## Os09g0279400 Os09g0279400 protein, Oryza sativa

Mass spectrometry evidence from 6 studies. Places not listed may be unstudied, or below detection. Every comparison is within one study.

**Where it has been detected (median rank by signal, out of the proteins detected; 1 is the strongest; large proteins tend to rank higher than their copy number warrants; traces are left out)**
- seedling [#580 of 4200 (1 study)]
- leaf [#1000 of 7500 (3 studies, 700 to 3900)]
- shoot (Oryza sativa with Rhizoctonia solani) [#1900 of 4300 (1 study)]
- shoot [#1900 of 4300 (1 study)]

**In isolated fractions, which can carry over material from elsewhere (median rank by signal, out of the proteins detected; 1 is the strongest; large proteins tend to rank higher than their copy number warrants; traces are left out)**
- chloroplasts, membranes [#120 of 440 (1 study)]
- shoot, extracellular vesicles (Oryza sativa with Rhizoctonia solani) [#690 of 3300 (1 study)]
- shoot, extracellular vesicles [#820 of 3900 (1 study)]